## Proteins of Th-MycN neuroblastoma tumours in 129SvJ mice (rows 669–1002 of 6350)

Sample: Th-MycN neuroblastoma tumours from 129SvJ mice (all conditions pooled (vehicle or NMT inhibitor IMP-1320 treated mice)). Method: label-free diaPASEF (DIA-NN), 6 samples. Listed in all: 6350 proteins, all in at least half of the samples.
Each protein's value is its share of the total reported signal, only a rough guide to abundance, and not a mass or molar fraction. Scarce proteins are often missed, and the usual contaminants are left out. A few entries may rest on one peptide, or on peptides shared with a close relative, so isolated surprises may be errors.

| gene | amount (%) | seen in |
| --- | --- | --- |
| Mcm5 | 0.024 | 6/6 |
| Ptpa | 0.024 | 6/6 |
| Sh3bgrl3 | 0.024 | 6/6 |
| Pnp | 0.024 | 6/6 |
| Cdk5rap3 | 0.024 | 6/6 |
| Septin9 | 0.024 | 6/6 |
| Rab1a | 0.024 | 6/6 |
| Lyar | 0.024 | 6/6 |
| Dnmt1 | 0.024 | 6/6 |
| Cad | 0.024 | 6/6 |
| Rpl30 | 0.024 | 6/6 |
| Golga3 | 0.024 | 6/6 |
| Pdlim1 | 0.024 | 6/6 |
| Pld3 | 0.024 | 6/6 |
| Gsn | 0.024 | 6/6 |
| Ctsc | 0.024 | 6/6 |
| Fgg | 0.024 | 6/6 |
| Eci1 | 0.024 | 6/6 |
| Atp5mk | 0.023 | 6/6 |
| Rab14 | 0.023 | 6/6 |
| Ppp1r7 | 0.023 | 6/6 |
| Dynlrb1 | 0.023 | 6/6 |
| Ube2d3 | 0.023 | 6/6 |
| Ap2b1 | 0.023 | 6/6 |
| Fabp1 | 0.023 | 6/6 |
| Dpysl3 | 0.023 | 6/6 |
| Pcsk1n | 0.023 | 6/6 |
| Slc4a1 | 0.023 | 6/6 |
| Eprs1 | 0.023 | 6/6 |
| Apeh | 0.023 | 6/6 |
| Ctsh | 0.023 | 6/6 |
| Capg | 0.023 | 6/6 |
| Ilf2 | 0.023 | 6/6 |
| Pabpn1 | 0.023 | 6/6 |
| Lgals3 | 0.023 | 6/6 |
| Rnh1 | 0.023 | 6/6 |
| Psmd13 | 0.023 | 6/6 |
| Fdps | 0.023 | 6/6 |
| Mat2b | 0.023 | 6/6 |
| Pcbp2 | 0.023 | 6/6 |
| H6pd | 0.023 | 6/6 |
| Pgm5 | 0.022 | 6/6 |
| Ppp2r2a | 0.022 | 6/6 |
| Snd1 | 0.022 | 6/6 |
| Eif5 | 0.022 | 6/6 |
| Mydgf | 0.022 | 6/6 |
| Eif3j2 | 0.022 | 6/6 |
| Naxe | 0.022 | 6/6 |
| Mcm6 | 0.022 | 6/6 |
| Rpl22l1 | 0.022 | 6/6 |
| Glul | 0.022 | 6/6 |
| Tst | 0.022 | 6/6 |
| Tpd52 | 0.022 | 6/6 |
| Ddx21 | 0.022 | 6/6 |
| Pycr3 | 0.022 | 6/6 |
| Acads | 0.022 | 6/6 |
| Eif3g | 0.022 | 6/6 |
| Sptan1 | 0.022 | 6/6 |
| Mthfd2 | 0.022 | 6/6 |
| Gnb1 | 0.022 | 6/6 |
| Calu | 0.022 | 6/6 |
| Ttr | 0.022 | 6/6 |
| Naa15 | 0.022 | 6/6 |
| Psmd2 | 0.022 | 6/6 |
| Nrdc | 0.022 | 6/6 |
| Nmt1 | 0.022 | 6/6 |
| Csde1 | 0.022 | 6/6 |
| Rcc2 | 0.022 | 6/6 |
| Ubxn1 | 0.022 | 6/6 |
| Sdhb | 0.021 | 6/6 |
| Pfkm | 0.021 | 6/6 |
| Ubfd1 | 0.021 | 6/6 |
| Tsn | 0.021 | 6/6 |
| Arpc1a | 0.021 | 6/6 |
| Dnpep | 0.021 | 6/6 |
| Ppp1cb | 0.021 | 6/6 |
| Ap2m1 | 0.021 | 6/6 |
| Lars1 | 0.021 | 6/6 |
| Vbp1 | 0.021 | 6/6 |
| Actn3 | 0.021 | 6/6 |
| Safb | 0.021 | 6/6 |
| Lgmn | 0.021 | 6/6 |
| Ldb3 | 0.021 | 6/6 |
| Ap1b1 | 0.021 | 6/6 |
| Phb1 | 0.021 | 6/6 |
| Snrpa | 0.021 | 6/6 |
| Rab6a | 0.021 | 6/6 |
| Eif2s1 | 0.021 | 6/6 |
| Timm13 | 0.021 | 6/6 |
| Tln1 | 0.021 | 6/6 |
| Arf4 | 0.021 | 6/6 |
| Map2 | 0.021 | 6/6 |
| Sdha | 0.021 | 6/6 |
| Elavl3 | 0.021 | 6/6 |
| Fbln1 | 0.021 | 6/6 |
| Pspc1 | 0.021 | 6/6 |
| Vdac1 | 0.021 | 6/6 |
| Timm8a1 | 0.02 | 6/6 |
| Psmg3 | 0.02 | 6/6 |
| Prkaca | 0.02 | 6/6 |
| Pgls | 0.02 | 6/6 |
| Arpp19 | 0.02 | 6/6 |
| F13a1 | 0.02 | 6/6 |
| C5 | 0.02 | 6/6 |
| Ppp2r1a | 0.02 | 6/6 |
| Eif3f | 0.02 | 6/6 |
| Ddb1 | 0.02 | 6/6 |
| Anxa2 | 0.02 | 6/6 |
| Scg3 | 0.02 | 6/6 |
| Impa2 | 0.02 | 6/6 |
| Serpinh1 | 0.02 | 6/6 |
| Psmd7 | 0.02 | 6/6 |
| Lancl1 | 0.02 | 6/6 |
| Rab2a | 0.02 | 6/6 |
| Fam216a | 0.02 | 6/6 |
| Tars2 | 0.02 | 6/6 |
| Hrg | 0.02 | 6/6 |
| Lrrc47 | 0.02 | 6/6 |
| Ap2a2 | 0.02 | 6/6 |
| Aldh9a1 | 0.02 | 6/6 |
| Anxa5 | 0.02 | 6/6 |
| Myh4 | 0.02 | 5/6 |
| Ddx1 | 0.02 | 6/6 |
| Ube2n | 0.02 | 6/6 |
| Gspt1 | 0.02 | 6/6 |
| Gmfb | 0.02 | 6/6 |
| Tubb1 | 0.019 | 6/6 |
| Ostf1 | 0.019 | 6/6 |
| Nudt5 | 0.019 | 6/6 |
| Csrp1 | 0.019 | 6/6 |
| Atp5mf | 0.019 | 6/6 |
| Txndc12 | 0.019 | 6/6 |
| Pmm2 | 0.019 | 6/6 |
| Aimp2 | 0.019 | 6/6 |
| Ighm | 0.019 | 6/6 |
| Atp6v1e1 | 0.019 | 6/6 |
| Psmc6 | 0.019 | 6/6 |
| Orm1 | 0.019 | 6/6 |
| Alad | 0.019 | 6/6 |
| Nampt | 0.019 | 6/6 |
| Uqcrh | 0.019 | 6/6 |
| Flnb | 0.019 | 6/6 |
| Asl | 0.019 | 6/6 |
| Farsa | 0.019 | 6/6 |
| Anxa6 | 0.019 | 6/6 |
| Ddx3y | 0.019 | 6/6 |
| Dnajc8 | 0.019 | 6/6 |
| Rabif | 0.019 | 6/6 |
| Canx | 0.019 | 6/6 |
| Anapc1 | 0.019 | 6/6 |
| Psmd12 | 0.019 | 6/6 |
| Mrto4 | 0.019 | 6/6 |
| Khdrbs3 | 0.018 | 6/6 |
| Hadhb | 0.018 | 6/6 |
| Vps29 | 0.018 | 6/6 |
| Pmpca | 0.018 | 6/6 |
| Decr1 | 0.018 | 6/6 |
| Sf3a1 | 0.018 | 6/6 |
| RTRAF | 0.018 | 6/6 |
| Rbx1 | 0.018 | 6/6 |
| Ckmt2 | 0.018 | 6/6 |
| Rab3a | 0.018 | 6/6 |
| Snca | 0.018 | 6/6 |
| Efhd2 | 0.018 | 6/6 |
| Pfdn6 | 0.018 | 6/6 |
| Ccar2 | 0.018 | 6/6 |
| Lta4h | 0.018 | 6/6 |
| Serpina3n | 0.018 | 6/6 |
| Dis3 | 0.018 | 6/6 |
| Pak2 | 0.018 | 6/6 |
| Rab10 | 0.018 | 6/6 |
| Pcp4 | 0.018 | 6/6 |
| Itih2 | 0.018 | 6/6 |
| Prpf4 | 0.018 | 6/6 |
| Parp1 | 0.018 | 6/6 |
| Ctbp1 | 0.018 | 6/6 |
| Ubqln4 | 0.018 | 6/6 |
| Lypla1 | 0.018 | 6/6 |
| Atp5mj | 0.018 | 6/6 |
| Cdv3 | 0.018 | 6/6 |
| Rrm2 | 0.018 | 6/6 |
| Tpr | 0.018 | 6/6 |
| Vcl | 0.018 | 6/6 |
| Eftud2 | 0.018 | 6/6 |
| Impdh1 | 0.018 | 6/6 |
| Ina | 0.018 | 6/6 |
| Aarsd1 | 0.018 | 6/6 |
| Cdc37 | 0.018 | 6/6 |
| Mars1 | 0.018 | 6/6 |
| Gns | 0.018 | 6/6 |
| Ddah1 | 0.018 | 6/6 |
| G6pdx | 0.017 | 6/6 |
| Actn1 | 0.017 | 6/6 |
| Thumpd1 | 0.017 | 6/6 |
| Pfdn5 | 0.017 | 6/6 |
| Grpel1 | 0.017 | 6/6 |
| Hsd17b10 | 0.017 | 6/6 |
| Ciapin1 | 0.017 | 6/6 |
| Cstf2 | 0.017 | 6/6 |
| Ppm1g | 0.017 | 6/6 |
| Cdc42 | 0.017 | 6/6 |
| Serpinc1 | 0.017 | 6/6 |
| Gls | 0.017 | 6/6 |
| Cars1 | 0.017 | 6/6 |
| Nipsnap2 | 0.017 | 6/6 |
| Gatm | 0.017 | 6/6 |
| Trmt112 | 0.017 | 6/6 |
| Wdr77 | 0.017 | 6/6 |
| Cox7a2 | 0.017 | 6/6 |
| Nudt3 | 0.017 | 6/6 |
| Crk | 0.017 | 6/6 |
| Afm | 0.017 | 6/6 |
| Ap2s1 | 0.017 | 6/6 |
| Adk | 0.017 | 6/6 |
| Elac2 | 0.017 | 6/6 |
| Eif4a3 | 0.017 | 6/6 |
| Ddah2 | 0.017 | 6/6 |
| Puf60 | 0.017 | 6/6 |
| C1qc | 0.017 | 6/6 |
| Plg | 0.017 | 6/6 |
| Aldh5a1 | 0.017 | 6/6 |
| Copb2 | 0.017 | 6/6 |
| Cox5a | 0.017 | 6/6 |
| Eif3k | 0.016 | 6/6 |
| Copz1 | 0.016 | 6/6 |
| Rps15 | 0.016 | 6/6 |
| Col14a1 | 0.016 | 6/6 |
| B2m | 0.016 | 6/6 |
| Cttn | 0.016 | 6/6 |
| Sbds | 0.016 | 6/6 |
| Uap1l1 | 0.016 | 6/6 |
| Lmna | 0.016 | 6/6 |
| Acaa1a | 0.016 | 6/6 |
| Erp44 | 0.016 | 6/6 |
| Eif2s2 | 0.016 | 6/6 |
| Pak1 | 0.016 | 6/6 |
| Hbb-y | 0.016 | 6/6 |
| Jpt2 | 0.016 | 6/6 |
| Psme1 | 0.016 | 6/6 |
| Psme3 | 0.016 | 6/6 |
| Phb2 | 0.016 | 6/6 |
| Pin4 | 0.016 | 6/6 |
| Nudcd2 | 0.016 | 6/6 |
| Trir | 0.016 | 6/6 |
| Cap1 | 0.016 | 6/6 |
| Pfkp | 0.016 | 6/6 |
| Agtr2 | 0.016 | 6/6 |
| Eif3a | 0.016 | 6/6 |
| Nutf2 | 0.016 | 6/6 |
| Acyp1 | 0.016 | 6/6 |
| Gfus | 0.016 | 6/6 |
| Znf207 | 0.016 | 6/6 |
| Aldh18a1 | 0.016 | 6/6 |
| Epdr1 | 0.016 | 6/6 |
| Sar1b | 0.016 | 6/6 |
| Tsr2 | 0.016 | 6/6 |
| Myo1b | 0.015 | 6/6 |
| Lmnb2 | 0.015 | 6/6 |
| Elavl4 | 0.015 | 6/6 |
| Sub1 | 0.015 | 6/6 |
| Idi1 | 0.015 | 6/6 |
| Dbnl | 0.015 | 6/6 |
| Cplx1 | 0.015 | 6/6 |
| Tra2b | 0.015 | 6/6 |
| Adprh | 0.015 | 6/6 |
| Hdlbp | 0.015 | 6/6 |
| Hypk | 0.015 | 6/6 |
| Arpc5l | 0.015 | 6/6 |
| Qars1 | 0.015 | 6/6 |
| Tpd52l2 | 0.015 | 6/6 |
| Arl1 | 0.015 | 6/6 |
| Pgp | 0.015 | 6/6 |
| Hbb-bh1 | 0.015 | 6/6 |
| Lsm2 | 0.015 | 6/6 |
| Phpt1 | 0.015 | 6/6 |
| Pmpcb | 0.015 | 6/6 |
| Eif3c | 0.015 | 6/6 |
| Ugp2 | 0.015 | 6/6 |
| Vdac2 | 0.015 | 6/6 |
| Chga | 0.015 | 6/6 |
| Selenbp1 | 0.015 | 6/6 |
| Ndufab1 | 0.015 | 6/6 |
| Atp5pd | 0.015 | 6/6 |
| Fam136a | 0.015 | 6/6 |
| Cdc23 | 0.015 | 6/6 |
| Rnmt | 0.015 | 6/6 |
| Psmd1 | 0.015 | 6/6 |
| Snrpd1 | 0.015 | 6/6 |
| Bdh1 | 0.015 | 6/6 |
| Scpep1 | 0.015 | 6/6 |
| Txndc5 | 0.015 | 6/6 |
| Ranbp3 | 0.015 | 6/6 |
| Hexa | 0.015 | 6/6 |
| Sf3b4 | 0.015 | 6/6 |
| Ctss | 0.015 | 6/6 |
| Get3 | 0.015 | 6/6 |
| Psmd9 | 0.015 | 6/6 |
| Timm8b | 0.015 | 6/6 |
| Ttll12 | 0.015 | 6/6 |
| Asrgl1 | 0.015 | 6/6 |
| C1qb | 0.015 | 6/6 |
| Txlna | 0.015 | 6/6 |
| Camk2d | 0.015 | 6/6 |
| Pdcl3 | 0.015 | 6/6 |
| Aldh1a1 | 0.015 | 6/6 |
| Eif2s3x | 0.014 | 6/6 |
| Otub1 | 0.014 | 6/6 |
| Gap43 | 0.014 | 6/6 |
| Nans | 0.014 | 6/6 |
| Fah | 0.014 | 6/6 |
| Anxa1 | 0.014 | 6/6 |
| Hnrnpul2 | 0.014 | 6/6 |
| Cltb | 0.014 | 6/6 |
| Xpnpep1 | 0.014 | 6/6 |
| Sytl4 | 0.014 | 6/6 |
| Nmral1 | 0.014 | 6/6 |
| Ctsa | 0.014 | 6/6 |
| Exosc4 | 0.014 | 6/6 |
| Ppp3ca | 0.014 | 6/6 |
| Tubal3 | 0.014 | 6/6 |
| Hcfc1 | 0.014 | 6/6 |
| Srsf2 | 0.014 | 6/6 |
| G3bp2 | 0.014 | 6/6 |
| Chmp4b | 0.014 | 6/6 |
| Lsm12 | 0.014 | 6/6 |
| Ddx6 | 0.014 | 6/6 |
| Fxn | 0.014 | 6/6 |
| Tsfm | 0.014 | 6/6 |
| Nit2 | 0.014 | 6/6 |
| Acy1 | 0.014 | 6/6 |
| Eloc | 0.014 | 6/6 |
| Psmc4 | 0.014 | 6/6 |
| Capza1 | 0.014 | 6/6 |
| Kpnb1 | 0.014 | 6/6 |